Title: Putative coatomer subunit alpha (SPBPJ4664.04), Schizosaccharomyces pombe

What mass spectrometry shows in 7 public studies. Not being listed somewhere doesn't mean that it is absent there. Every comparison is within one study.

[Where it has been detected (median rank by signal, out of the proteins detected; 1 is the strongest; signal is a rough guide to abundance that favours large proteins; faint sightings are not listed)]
cultured cells | no. 300 of 1800 (4 studies, 290 to 670)

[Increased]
culture medium of Schizosaccharomyces pombe cells grown in defined synthetic medium for 12 h; phosphate starvation for 12 h vs phosphate-replete medium: 1.7× (n=3)

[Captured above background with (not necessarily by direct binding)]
anti-GFP pull-downs from fission yeast cells; Hap2-GFP pull-down vs untagged control: 9.1× (n=3)
anti-GFP pull-downs from Schizosaccharomyces pombe cells; Epe1-GFP pull-down vs untagged control: 2.5× (n=3)
anti-GFP pull-downs from Schizosaccharomyces pombe cells; Epe1ΔN150-GFP pull-down vs untagged control: quantified only in Epe1ΔN150-GFP (n=3)